# Tb927.4.3890 ATP-dependent RNA helicase, putative in Trypanosoma brucei

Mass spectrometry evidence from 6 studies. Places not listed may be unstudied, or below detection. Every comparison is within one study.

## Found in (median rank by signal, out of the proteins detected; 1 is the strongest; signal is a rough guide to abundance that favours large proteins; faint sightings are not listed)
bloodstream form	rank 560 of 3900 (1 study)
cultured cells	rank 840 of 3700 (4 studies, 720 to 1100)

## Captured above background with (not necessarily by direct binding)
ALPH1-TurboID (endogenous) vs parental cells without TurboID [streptavidin pull-downs from procyclic Trypanosoma brucei cells]: quantified only in ALPH1 endogenous (n=2)
CMGC kinase-TurboID vs parental cells without TurboID [streptavidin pull-downs from procyclic Trypanosoma brucei cells]: quantified only in CMGC kinase bait (n=3)
XRNA-mNeonGreen pull-down vs untagged wild-type cells [mNeonGreen-trap pull-downs from cryomilled procyclic Trypanosoma brucei cells]: 14× (n=4)